== TCEB3 Transcription elongation factor B (SIII), polypeptide 3 (110kDa, elongin A), isoform CRA_a in Homo sapiens ==

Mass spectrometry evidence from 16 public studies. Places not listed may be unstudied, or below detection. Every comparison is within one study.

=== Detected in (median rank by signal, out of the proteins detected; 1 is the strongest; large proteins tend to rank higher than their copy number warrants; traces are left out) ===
* cancer cell lines: rank 570 of 7300 (1 study)
* T-ALL cells: rank 1300 of 7500 (1 study)
* osteosarcoma cells: rank 1900 of 7100 (1 study)
* iPSC-derived microglia: rank 2000 of 6500 (1 study)
* giant cell tumor of bone cells: rank 2100 of 7000 (1 study)
* bone marrow mesenchymal stem cells: rank 2200 of 7100 (1 study)
* iPSC-derived astrocytes (Homo sapiens with JC polyomavirus): rank 2900 of 7600 (1 study)
* osteoblasts: rank 2900 of 7100 (1 study)
* HMC3 cells: rank 3600 of 8200 (1 study)
* CHME3 cells: rank 2500 of 3800 (1 study)
* AML cells: rank 3500 of 5700 (1 study)
* LM2 cells: rank 4600 of 7400 (1 study)

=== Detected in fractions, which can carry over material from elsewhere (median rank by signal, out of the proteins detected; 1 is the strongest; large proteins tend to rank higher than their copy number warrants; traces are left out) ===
* K562 cells, NP-40-soluble fraction: rank 1500 of 5400 (1 study)

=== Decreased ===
* heat shock (0 h recovery) vs mock shock [NP-40-soluble proteins of human K562 cells]: 2-fold (n=3)
* heat shock (1 h recovery) vs mock shock [NP-40-soluble proteins of human K562 cells]: 1.5-fold (n=3)
* heat shock (2 h recovery) vs mock shock [NP-40-soluble proteins of human K562 cells]: 1.5-fold (n=3)
* heat shock (3 h recovery) vs mock shock [NP-40-soluble proteins of human K562 cells]: 1.5-fold (n=3)
* day 59 duct-like organoids vs day 13 pancreatic progenitors [pancreatic cells differentiated in vitro from human embryonic stem cell line HUES8]: 1.4-fold (n=3)

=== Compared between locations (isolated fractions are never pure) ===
* nucleus vs cytosol, resting cells [Homo sapiens CD4+ T cells]: 4.2-fold higher (n=3)

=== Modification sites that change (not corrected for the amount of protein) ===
* K464 acetylation (A0A024RAC6): MS-275 (3 µM, 24 h) vs untreated [human HAP1 cells]: 2.1-fold higher (n=3)
* S125 phosphorylation (A0A024RAC6): kinase-dead DYRK1A(K188R)-SFB vs wild-type DYRK1A-SFB overexpression [human RPE-1 retinal pigment epithelial cells]: 1.3-fold lower (n=4)
* S137 phosphorylation (A0A024RAC6): SCF (8 min) vs untreated [human skin-derived mast cells cultured from skin]: quantified only in SCF 8 min (n=3)
* S137 phosphorylation (A0A024RAC6): SCF (8 min) vs untreated [human skin-derived mast cells cultured from foreskin tissue]: quantified only in SCF 8 min (n=3)
* T371 phosphorylation (A0A024RAC6): 4 days vs 0 min of differentiation [human pluripotent stem cells differentiating into cerebral organoids]: 1.9-fold lower (n=4)
* T371 phosphorylation (A0A024RAC6): 8 days vs 0 min of differentiation [human pluripotent stem cells differentiating into cerebral organoids]: 1.8-fold lower (n=4)